**Uncharacterized protein YpbG (ypbG), Bacillus subtilis**

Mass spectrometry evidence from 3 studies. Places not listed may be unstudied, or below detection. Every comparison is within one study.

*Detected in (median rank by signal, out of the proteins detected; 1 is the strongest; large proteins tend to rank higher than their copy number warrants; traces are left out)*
* cultured cells	#1300 of 2200 (1 study)

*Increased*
* 3% ethanol (60 min) vs untreated, in stressosome deletion strain — Bacillus subtilis PY79 cells with clean deletion of rsbRA-rsbS and all other stressosome components — quantified only in Deletion ethanol (n=3)
* 3% ethanol (60 min) vs untreated, in rsbRA/rsbS stop-codon strain — Bacillus subtilis PY79 cells with stop codons in rsbRA and rsbS and deletion of other stressosome components — quantified only in Stop ethanol (n=3)

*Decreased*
* 20 h vs 8 h of biofilm growth — pellicle biofilm of Bacillus subtilis NCIB 3610 — 1.5-fold (n=3)